== Proteome of Mycobacterium avium subsp. paratuberculosis incubated in Middlebrook 7H9 broth (1 to 436 of 1746) ==

Mycobacterium avium subsp. paratuberculosis causes Johne's disease, a chronic intestinal infection of cattle and other ruminants, and can survive in milk. Bacteria of a reference strain were grown for four weeks on egg-yolk agar, washed, and then held for 48 hours at 37 °C in Middlebrook 7H9, a standard liquid mycobacterial medium. They were then collected by filtration, mechanically lysed and analysed by label-free LC-MS/MS. This broth culture was the control for parallel incubations in milk.

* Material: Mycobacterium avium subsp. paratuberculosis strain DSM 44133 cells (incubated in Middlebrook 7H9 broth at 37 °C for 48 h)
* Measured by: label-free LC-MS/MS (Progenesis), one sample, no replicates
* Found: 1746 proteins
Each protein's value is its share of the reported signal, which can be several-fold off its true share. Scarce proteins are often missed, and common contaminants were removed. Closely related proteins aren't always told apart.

groEL2 (Chaperonin GroEL 2): 65000 ppm; dnaK (Chaperone protein DnaK): 51000 ppm; ETB04387 (F0F1 ATP synthase subunit alpha): 23000 ppm; groEL1 (Chaperonin GroEL 1): 16000 ppm; AAS05553 (hypothetical protein): 16000 ppm; metE (5-methyltetrahydropteroyltriglutamate--homocysteine methyltransferase): 15000 ppm; AAS03146: 14000 ppm; pnp (Polyribonucleotide nucleotidyltransferase): 14000 ppm; atpD (ATP synthase subunit beta): 11000 ppm; ETB05569 (DNA-binding protein): 11000 ppm.
AAS02467: 11000 ppm; atpFH (ATP synthase subunit b-delta): 11000 ppm; ETB03100 (acyl carrier protein): 11000 ppm; AAS06201: 11000 ppm; ETB02135 (3-hydroxyacyl-CoA dehydrogenase): 10000 ppm; AAS03960: 10000 ppm; tuf (Elongation factor Tu): 10000 ppm; ETB02326 (hypothetical protein): 9700 ppm; AGL38510 (putative polyketide synthase Pks13): 9300 ppm; ETB02782 (long-chain fatty acid--CoA ligase): 8900 ppm.
ETB04388 (F0F1 ATP synthase subunit gamma): 7600 ppm; ETB03066 (glutamine synthetase): 7400 ppm; ETB03832 (catalase/hydroperoxidase HPI(I)): 7200 ppm; fusA (Elongation factor G): 7200 ppm; ETB02600 (hypothetical protein): 6900 ppm; rpoB (DNA-directed RNA polymerase subunit beta): 6500 ppm; ETB00300 (superoxide dismutase): 6500 ppm; ETB04384 (F0F1 ATP synthase subunit A): 6100 ppm; AAS06006: 6000 ppm; rpoC (DNA-directed RNA polymerase subunit beta'): 5900 ppm.
pckG (Phosphoenolpyruvate carboxykinase [GTP]): 5500 ppm; clpB (Chaperone protein ClpB): 5000 ppm; AAS05608: 5000 ppm; AAS06522 (hypothetical protein): 4900 ppm; ETB00512 (cytochrome BD ubiquinol oxidase subunit I): 4900 ppm; ETB01134 (secretion protein EccB): 4900 ppm; ETB00031 (transketolase): 4800 ppm; ETB02590 (hypothetical protein): 4800 ppm; AAS06248 (hypothetical protein): 4800 ppm; kgd (Multifunctional 2-oxoglutarate metabolism enzyme): 4700 ppm.
ETB02177 (malate synthase): 4500 ppm; AAS06381 (hypothetical protein): 4500 ppm; AAS05954: 4400 ppm; ETB02136 (acetyl-CoA acetyltransferase): 4300 ppm; AAS06216 (hypothetical protein): 4300 ppm; gyrB (DNA gyrase subunit B): 4200 ppm; ahcY (Adenosylhomocysteinase): 4100 ppm; AAS05581: 4100 ppm; ETB03102 (pyruvate dehydrogenase E1): 4100 ppm; MAP_3007/MAP_4149 (Aldo-keto reductase MAP_3007): 3800 ppm.
grpE (Protein GrpE): 3700 ppm; ETB02313 (succinyl-CoA synthetase subunit alpha): 3600 ppm; ETB03858 (ABC transporter ATP-binding protein): 3600 ppm; AAS04872: 3600 ppm; ETB01939 (hypothetical protein): 3300 ppm; ETB10875 (aconitate hydratase): 3300 ppm; nuoD (NADH-quinone oxidoreductase subunit D): 3200 ppm; AAS03926: 3100 ppm; infB (Translation initiation factor IF-2): 3000 ppm; ENSBTAP00000008102: 2800 ppm.
ENSBTAP00000038253: 2800 ppm; AAS02778: 2800 ppm; valS (Valine--tRNA ligase): 2600 ppm; ETB03800 (ATP-dependent Clp protease proteolytic subunit): 2600 ppm; AAS06545: 2500 ppm; AAS02389 (hypothetical protein): 2500 ppm; rpsC (Small ribosomal subunit protein uS3): 2500 ppm; AAS03522: 2400 ppm; AAS05963: 2300 ppm; AAS02323: 2300 ppm.
ETB00615 (argininosuccinate synthase): 2200 ppm; AAS03367: 2200 ppm; ETB04774 (acetyl-CoA acetyltransferase): 2100 ppm; ETB03803 (2-oxoacid ferredoxin oxidoreductase subunit beta): 2100 ppm; AAS04924: 2100 ppm; AAS06117 (hypothetical protein): 1900 ppm; AAS06116 (hypothetical protein): 1900 ppm; ETB03798 (trigger factor): 1900 ppm; AAS05949: 1800 ppm; secA1 (Protein translocase subunit SecA 1): 1800 ppm.
ETB03023 (aminopeptidase A): 1800 ppm; AAS06434 (hypothetical protein): 1800 ppm; AAS04273: 1800 ppm; rpsD (Small ribosomal subunit protein uS4): 1800 ppm; ENSBTAP00000036252: 1700 ppm; AAS06191: 1700 ppm; ETB04283 (glycogen phosphorylase): 1700 ppm; ETB00089 (hypothetical protein): 1700 ppm; ETB04386 (F0F1 ATP synthase subunit B): 1700 ppm; AAS02480 (hypothetical protein): 1700 ppm.
AAS05952: 1600 ppm; AAS05011 (hypothetical protein): 1600 ppm; AAS06380: 1600 ppm; rpsG (Small ribosomal subunit protein uS7): 1600 ppm; AAS05010: 1600 ppm; AAS05758: 1600 ppm; ETB03726 (50S ribosomal protein L21): 1600 ppm; ETB05126 (RNA polymerase sigma factor): 1500 ppm; ETB01996 (alkyl hydroperoxide reductase): 1500 ppm; ETB00513 (cytochrome C oxidase assembly protein): 1500 ppm.
rplA (Large ribosomal subunit protein uL1): 1500 ppm; ETB04902 (acyl-CoA thioesterase): 1500 ppm; ETB03303 (haloalkane dehalogenase): 1400 ppm; AAS04584: 1400 ppm; ETB04550 (malate dehydrogenase): 1400 ppm; AGL37840 (succinyl-CoA synthetase beta chain sucC): 1400 ppm; AAS02867: 1400 ppm; AAS06243: 1400 ppm; nuoH (NADH-quinone oxidoreductase subunit H): 1400 ppm; ETB01463 (hypothetical protein): 1400 ppm.
AAS06806 (hypothetical protein): 1400 ppm; AAS06576 (hypothetical protein): 1400 ppm; ETB00920 (aminotransferase): 1300 ppm; ileS (Isoleucine--tRNA ligase): 1300 ppm; hisG (ATP phosphoribosyltransferase): 1300 ppm; AAS06088 (hypothetical protein): 1300 ppm; ETB03427 (cysteine synthase): 1300 ppm; AAS06244: 1300 ppm; ETB02682 (cell division protein FtsZ): 1300 ppm; ETB00503 (30S ribosomal protein S1): 1300 ppm.
ENSBTAP00000017140: 1200 ppm; rpoA (DNA-directed RNA polymerase subunit alpha): 1200 ppm; AAS05300: 1200 ppm; AAS03639: 1200 ppm; AAS03184 (hypothetical protein): 1200 ppm; AAS06247 (hypothetical protein): 1200 ppm; ETB00931 (aspartokinase): 1200 ppm; ETB00566 (nitrate ABC transporter substrate-binding protein): 1200 ppm; AAS04649: 1200 ppm; ETB03673 (6-phosphogluconate dehydrogenase): 1100 ppm.
ETB00079 (membrane protein): 1100 ppm; ETB02282 (phosphate-binding protein): 1100 ppm; ETB00171 (hypothetical protein): 1100 ppm; AAS05646 (hypothetical protein): 1100 ppm; ETB02420 (enoyl-CoA hydratase): 1100 ppm; AAS05261: 1100 ppm; ETB02518 (alanyl-tRNA synthetase): 1100 ppm; ETB02559 (membrane protein): 1100 ppm; ETB00044 (glyceraldehyde-3-phosphate dehydrogenase): 1100 ppm; rpsB (Small ribosomal subunit protein uS2): 1100 ppm.
gabD1 (Succinate-semialdehyde dehydrogenase [NADP(+)]): 1100 ppm; ETB04911 (serine hydroxymethyltransferase): 1100 ppm; ppk (Polyphosphate kinase): 1000 ppm; AAS05983 (hypothetical protein): 1000 ppm; dnaN (Beta sliding clamp): 1000 ppm; AAS06124: 1000 ppm; ETB01674 (3-ketosteroid-9-alpha-hydroxylase oxygenase subunit): 1000 ppm; ETB04912 (acyl-ACP desaturase): 1000 ppm; ETB01210 (membrane protein): 1000 ppm; AAS06568 (hypothetical protein): 1000 ppm.
ETB00043 (phosphoglycerate kinase): 1000 ppm; ENSBTAP00000017854: 1000 ppm; AAS02497 (hypothetical protein): 1000 ppm; ETB04574 (long-chain acyl-CoA synthetase): 1000 ppm; groES (Co-chaperonin GroES): 990 ppm; ETB03249 (esterase): 990 ppm; AAS05306: 990 ppm; ETB01085 (anti-anti-sigma factor): 990 ppm; ETB00614 (argininosuccinate lyase): 970 ppm; ETB02181 (phosphoserine aminotransferase): 960 ppm.
ETB01997 (alkyl hydroperoxide reductase): 960 ppm; AAS02549: 950 ppm; ETB03125 (alcohol dehydrogenase): 950 ppm; AAS05154 (hypothetical protein): 940 ppm; AAS06122: 930 ppm; rpsE (Small ribosomal subunit protein uS5): 910 ppm; ETB03683 (glycine dehydrogenase): 900 ppm; ETB02359 (enolase): 900 ppm; ETB04473 (hypothetical protein): 900 ppm; ETB02657 (sporulation protein): 900 ppm.
ETB00564 (universal stress protein): 890 ppm; ETB03749 (monooxygenase): 880 ppm; ETB04641 (adenylylsulfate kinase): 870 ppm; ETB00077 (enoyl-ACP reductase): 860 ppm; ETB01936 (preprotein translocase subunit TatA): 850 ppm; ETB02280 (DNA repair protein): 840 ppm; AAS05942: 840 ppm; AAS02381: 840 ppm; ETB00032 (transaldolase): 820 ppm; ETB03429 (membrane protein): 820 ppm.
ETB00773 (2-methylisocitrate lyase): 820 ppm; pgi (Glucose-6-phosphate isomerase): 820 ppm; ETB01719 (enoyl-CoA hydratase): 810 ppm; ETB02950 (hypothetical protein): 810 ppm; MAP_3291c (UPF0182 protein MAP_3291c): 800 ppm; ETB01676 (sulfotransferase): 790 ppm; ETB00303 (hypothetical protein): 780 ppm; AAS06266: 780 ppm; AAS06411: 780 ppm; AAS05169 (hypothetical protein): 780 ppm.
AAS06541: 780 ppm; AAS06556 (hypothetical protein): 770 ppm; ETB01165: 770 ppm; ETB03353 (hypothetical protein): 760 ppm; ETB02180 (long-chain fatty acid--CoA ligase): 750 ppm; AAS06155 (hypothetical protein): 750 ppm; ENSBTAP00000016620: 750 ppm; rplF (Large ribosomal subunit protein uL6): 730 ppm; ETB04542 (membrane protein): 730 ppm; AAS06209 (hypothetical protein): 730 ppm.
AAS06157 (hypothetical protein): 720 ppm; ETB00635 (short-chain dehydrogenase): 720 ppm; ENSBTAP00000000396: 710 ppm; ETB03610 (glycosyl hydrolase family 15): 710 ppm; AAS02765: 700 ppm; AAS04251: 700 ppm; AAS06035: 690 ppm; AAS04781: 670 ppm; ETB02314 (succinyl-CoA synthetase subunit beta): 670 ppm; aroC (Chorismate synthase): 670 ppm.
AAS06502 (hypothetical protein): 660 ppm; AAS05589: 660 ppm; AAS04880 (hypothetical protein): 660 ppm; AAS06025 (hypothetical protein): 660 ppm; ETB00572 (glycosyl transferase): 650 ppm; ETB01161 (Crp/Fnr family transcriptional regulator): 650 ppm; AAS06886 (hypothetical protein): 650 ppm; ETB01242 (DNA topoisomerase I): 650 ppm; MAP_3434 (UPF0353 protein MAP_3434): 650 ppm; ETB04554 (acetoin dehydrogenase): 640 ppm.
ETB01846 (ATP-binding protein): 630 ppm; ETB02089 (phosphoketolase): 630 ppm; AAS06695 (hypothetical protein): 630 ppm; ETB01682 (3-ketosteroid-delta-1-dehydrogenase): 630 ppm; AAS03436: 620 ppm; AAS05855 (hypothetical protein): 620 ppm; rplV (Large ribosomal subunit protein uL22): 620 ppm; AAS05754: 610 ppm; ETB01931 (proteasome subunit beta): 610 ppm; ETB03765 (enoyl reductase): 610 ppm.
ilvD (Dihydroxy-acid dehydratase): 600 ppm; ENSBTAP00000020103: 600 ppm; AAS06807: 600 ppm; ETB03802 (2-oxoglutarate ferredoxin oxidoreductase subunit alpha): 600 ppm; ETB03799 (ATP-dependent Clp protease ClpP): 600 ppm; rpsL (Small ribosomal subunit protein uS12): 600 ppm; rplK (Large ribosomal subunit protein uL11): 590 ppm; AAS06241 (hypothetical protein): 590 ppm; ETB04570 (tetronasin ABC transporter ATP-binding protein): 590 ppm; AAS06218 (hypothetical protein): 580 ppm.
AAS02614 (hypothetical protein): 580 ppm; AAS06645: 580 ppm; ETB02951 (ribokinase): 570 ppm; rpsM (Small ribosomal subunit protein uS13): 570 ppm; AAS02333: 570 ppm; AAS06156 (hypothetical protein): 570 ppm; AAS04955: 560 ppm; ETB03068 (membrane protein): 560 ppm; AAS06249 (hypothetical protein): 560 ppm; ETB02489 (aspartyl-tRNA synthase): 550 ppm.
AAS04575 (hypothetical protein): 550 ppm; AAS05288: 550 ppm; AAS06158: 550 ppm; AAS06666: 540 ppm; AAS05226: 540 ppm; AAS06514: 530 ppm; ETB00293 (glutamate synthase): 530 ppm; AAS05760: 530 ppm; ETB00930 (2-isopropylmalate synthase): 530 ppm; AAS06470 (hypothetical protein): 520 ppm.
ETB00249 (membrane protein): 520 ppm; ENSBTAP00000004272: 520 ppm; AAS06159 (hypothetical protein): 520 ppm; ETB04951 (threonyl-tRNA synthetase): 520 ppm; ETB02202 (citrate synthase): 510 ppm; AAS05189: 510 ppm; AAS04556: 510 ppm; AAS02336: 510 ppm; AAS03550 (hypothetical protein): 510 ppm; cyd (Probable cysteine desulfurase): 500 ppm.
argC (N-acetyl-gamma-glutamyl-phosphate reductase): 500 ppm; ETB00049 (AMP-dependent synthetase): 500 ppm; AAS05781 (hypothetical protein): 500 ppm; AAS05761: 500 ppm; AAS06421: 500 ppm; ETB01385 (hypothetical protein): 500 ppm; ETB00199 (methylmalonyl-CoA mutase): 490 ppm; AAS05694: 480 ppm; dnaJ2 (Chaperone protein DnaJ 2): 480 ppm; AAS06858 (hypothetical protein): 480 ppm.
AAS06007: 480 ppm; AAS04878 (hypothetical protein): 480 ppm; tsf (Elongation factor Ts): 470 ppm; leuB (3-isopropylmalate dehydrogenase): 470 ppm; ETB01172 (secretion protein EccD): 470 ppm; rpsH (Small ribosomal subunit protein uS8): 470 ppm; proS (Proline--tRNA ligase): 460 ppm; AAS04316: 460 ppm; AAS02371 (hypothetical protein): 460 ppm; ETB03376 (acyl-CoA oxidase): 460 ppm.
ETB00569 (hypothetical protein): 460 ppm; ETB03644 (acyl-CoA dehydrogenase): 450 ppm; AAS05177 (hypothetical protein): 450 ppm; rplN (Large ribosomal subunit protein uL14): 450 ppm; ETB06632 (Mce associated membrane protein): 450 ppm; AAS06015 (hypothetical protein): 450 ppm; ETB00923 (polyketide cyclase): 450 ppm; purL (Phosphoribosylformylglycinamidine synthase subunit PurL): 450 ppm; ETB02213 (large conductance mechanosensitive channel protein MscL): 450 ppm; AAS02545: 440 ppm.
AAS05638: 440 ppm; AAS06048: 440 ppm; AAS06120: 440 ppm; ENSBTAP00000042458: 440 ppm; ETB03064 (glutamine synthetase): 430 ppm; AAS05648: 430 ppm; AAS06232 (hypothetical protein): 420 ppm; ETB03859 (NAD-glutamate dehydrogenase): 420 ppm; ETB02415 (cysteine synthase): 420 ppm; AAS06679 (hypothetical protein): 420 ppm.
AAS06889: 420 ppm; AAS02938 (hypothetical protein): 420 ppm; ETB02324 (2,5-diketo-D-gluconic acid reductase): 410 ppm; ETB01969 (B12-dependent methionine synthase): 410 ppm; AAS02561 (hypothetical protein): 410 ppm; ETB00743 (cobalt transporter): 410 ppm; ETB02140 (alpha-keto acid decarboxylase): 410 ppm; ETB00271 (secretion protein EccA): 410 ppm; ETB02232 (molybdopterin molybdenumtransferase): 400 ppm; glnE (Bifunctional glutamine synthetase adenylyltransferase/adenylyl-removing enzyme): 400 ppm.
purA (Adenylosuccinate synthetase): 400 ppm; AAS06405 (hypothetical protein): 400 ppm; ETB02179 (acyl-ACP dehydrogenase): 400 ppm; ETB05564 (glutamyl-tRNA synthetase): 400 ppm; MAP_4107 (UPF0336 protein MAP_4107): 400 ppm; ETB01629 (NAD(P)H nitroreductase): 400 ppm; leuS (Leucine--tRNA ligase): 390 ppm; ETB00774 (citrate synthase): 390 ppm; ETB02308 (hypothetical protein): 390 ppm; AAS06669 (hypothetical protein): 390 ppm.
ETB03251 (ferredoxin): 390 ppm; AAS06721: 390 ppm; ETB03266 (lysyl-tRNA synthetase): 390 ppm; ETB02587 (S-adenosylmethionine synthase): 390 ppm; ETB00596 (50S ribosomal protein L20): 380 ppm; AAS06075: 380 ppm; AAS02338: 380 ppm; ENSBTAP00000001988: 380 ppm; ETB01173 (hypothetical protein): 380 ppm; AAS06163 (hypothetical protein): 380 ppm.
AAS06828: 380 ppm; AAS02339 (hypothetical protein): 370 ppm; ETB01894 (bacteriocin): 370 ppm; AAS06583 (hypothetical protein): 370 ppm; AAS06512: 370 ppm; ENSBTAP00000019538: 370 ppm; AAS05842 (hypothetical protein): 360 ppm; AAS06154: 360 ppm; AAS06515 (hypothetical protein): 360 ppm; ETB02270 (chain-length determining protein): 360 ppm.
AAS02975: 360 ppm; ETB01880 (adenylosuccinate lyase): 360 ppm; AAS06429 (hypothetical protein): 350 ppm; AAS05609: 350 ppm; ETB02197 (preprotein translocase subunit SecA): 350 ppm; AAS03360: 350 ppm; ETB00042 (triosephosphate isomerase): 340 ppm; AAS06506 (hypothetical protein): 340 ppm; ETB00088 (butyryl-CoA dehydrogenase): 340 ppm; AAS06738: 340 ppm.
AAS04233: 340 ppm; AAS05808 (hypothetical protein): 340 ppm; thiC (Phosphomethylpyrimidine synthase): 340 ppm; pyrG (CTP synthase): 340 ppm; AAS04237 (hypothetical protein): 340 ppm; AAS05720: 340 ppm; AAS06658 (hypothetical protein): 330 ppm; ETB04742 (3-hydroxy-2-methylbutyryl-CoA dehydrogenase): 330 ppm; ETB00619 (acetylglutamate kinase): 330 ppm; AAS05670: 330 ppm.
AAS05586: 330 ppm; ENSBTAP00000055447: 330 ppm; rplM (Large ribosomal subunit protein uL13): 330 ppm; ETB02196 (multidrug ABC transporter ATP-binding protein): 330 ppm; lpqB (Lipoprotein LpqB): 320 ppm; ETB02636 (X-Pro dipeptidase): 320 ppm; AAS06478 (hypothetical protein): 320 ppm; ETB01241 (adenylyl cyclase): 320 ppm; ETB00603 (arabinosyltransferase): 320 ppm; AAS06653 (hypothetical protein): 320 ppm.
argS (Arginine--tRNA ligase): 310 ppm; ETB05589 (aspartyl/glutamyl-tRNA amidotransferase subunit B): 310 ppm; ETB02952 (asparagine synthase): 310 ppm; ETB00573 (UDP-galactopyranose mutase): 310 ppm; MAP_3435c (UPF0353 protein MAP_3435c): 310 ppm; ETB03801 (ATP-dependent protease): 310 ppm; ETB03889 (diacylglycerol O-acyltransferase): 310 ppm; AAS05938: 310 ppm; AAS04096 (hypothetical protein): 310 ppm; AAS05845 (hypothetical protein): 300 ppm.
ETB02208 (transcriptional regulator): 300 ppm; ETB04624 (1-pyrroline-5-carboxylate dehydrogenase): 300 ppm; AAS05663: 300 ppm; AAS02754 (hypothetical protein): 300 ppm; AAS02965 (hypothetical protein): 300 ppm; AAS05783 (hypothetical protein): 300 ppm; ETB01358 (thiol peroxidase): 290 ppm; AAS04405 (hypothetical protein): 290 ppm; ETB01845 (HIT family hydrolase): 290 ppm; ETB02751 (hypothetical protein): 290 ppm.
AAS04750 (hypothetical protein): 290 ppm; AAS06004 (hypothetical protein): 290 ppm; AAS05736: 290 ppm; ETB02017 (Zn-dependent alcohol dehydrogenase): 280 ppm; AAS05993: 280 ppm; AAS06382 (hypothetical protein): 280 ppm; AAS05146 (hypothetical protein): 280 ppm; ETB02556 (amino acid decarboxylase): 280 ppm; ETB00609 (acetyl-CoA carboxylase subunit beta): 280 ppm; ETB04397 (homoserine dehydrogenase): 280 ppm.
ETB00624 (enoyl-CoA hydratase): 280 ppm; ETB02271 (hypothetical protein): 270 ppm; AAS05973: 270 ppm; AAS06443: 270 ppm; AAS06042 (hypothetical protein): 270 ppm; ETB02906 (membrane protein): 270 ppm; ETB01869 (carboxymethylenebutenolidase): 270 ppm; ETB01932 (proteasome subunit alpha): 270 ppm; ETB02018 (steroid C27-monooxygenase): 270 ppm; AAS06424 (hypothetical protein): 270 ppm.
ETB00720 (acyl-CoA dehydrogenase): 270 ppm; ETB01967 (short-chain dehydrogenase): 260 ppm; ETB01166 (anion transporter): 260 ppm; AAS06526 (hypothetical protein): 260 ppm; AAS06014 (hypothetical protein): 260 ppm; ETB02301 (P-aminobenzoate N-oxygenase AurF): 260 ppm; ENSBTAP00000007519: 260 ppm; guaA (GMP synthase [glutamine-hydrolyzing]): 260 ppm; AAS05726 (hypothetical protein): 260 ppm; AAS05749: 260 ppm.
ETB01933 (Pup--protein ligase): 260 ppm; AAS05655 (hypothetical protein): 260 ppm; ETB05051 (amidohydrolase): 260 ppm; AAS05843 (hypothetical protein): 260 ppm; AAS02579 (hypothetical protein): 250 ppm; AAS05875 (hypothetical protein): 250 ppm.

Chaperones lead the list, with GroEL2, DnaK, GroEL1 and ClpB, together with several ATP synthase subunits, elongation factors Tu and G, and both large RNA polymerase subunits. Enzymes of lipid metabolism and cell-envelope synthesis are also prominent, including the polyketide synthase Pks13 that makes mycolic acids, acyl carrier protein and a long-chain fatty acid–CoA ligase, as are the oxidative-stress enzymes catalase-peroxidase and superoxide dismutase. Many abundant entries are annotated only as hypothetical proteins.